2-Methylacetoacetic acid

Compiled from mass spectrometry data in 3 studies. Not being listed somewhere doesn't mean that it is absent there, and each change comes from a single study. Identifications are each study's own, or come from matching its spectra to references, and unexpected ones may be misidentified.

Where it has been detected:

• left ventricle (Homo sapiens): 2 studies
• right ventricle (Homo sapiens): 1 study
• heart (Mus musculus): 1 study
• liver (Mus musculus): 1 study